Canis lupus LOC478670 – LIM domain containing preferred translocation partner in lipoma

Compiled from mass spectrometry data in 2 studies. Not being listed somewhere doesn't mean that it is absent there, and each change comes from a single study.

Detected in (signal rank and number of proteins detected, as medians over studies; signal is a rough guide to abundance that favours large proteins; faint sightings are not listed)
- SI-6 cells (Canis lupus familiaris with Influenza A virus); #670 of 1300 (1 study)
- MDCK cells (Canis lupus familiaris with Influenza A virus); #670 of 1300 (1 study)

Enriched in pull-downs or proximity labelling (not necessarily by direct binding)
- BirA*-Afadin fusions vs BirA* alone, in streptavidin pull-downs of biotinylated proteins from MDCK T23 cells: quantified only in Afadin BioID (n=2)